Mus musculus Btg4 – Protein BTG4

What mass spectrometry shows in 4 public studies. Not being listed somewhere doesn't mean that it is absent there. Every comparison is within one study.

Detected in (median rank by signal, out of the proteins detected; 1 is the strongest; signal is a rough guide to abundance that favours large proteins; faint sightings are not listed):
MII oocytes  no. 1000 of 5200 (3 studies, 840 to 1500)
1-cell embryo  no. 990 of 2000 (2 studies, 980 to 1000)
metaphase II oocytes  no. 970 of 1600 (1 study)
late 1-cell embryo  no. 1900 of 5200 (2 studies, 1500 to 2200)

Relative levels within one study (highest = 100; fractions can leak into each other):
MII oocytes 100, late 1-cell embryo 53, late 2-cell embryo 16
MII oocytes 100, late 2-cell embryo 20, late 1-cell embryo 20, 4-cell embryo 11, down to blastocyst 4

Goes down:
cycloheximide (9 h) vs untreated (9 h) [cultured early preimplantation embryos of mice]: 2.9-fold (n=2)
cycloheximide (12 h) vs untreated (12 h) [cultured early preimplantation embryos of mice]: 3.5-fold (n=2)
late 2-cell embryos vs late 1-cell embryos [late 2-cell embryos of B6D2F1 mice vs late 1-cell embryos of B6D2F1 mice]: 3.2-fold (n=2)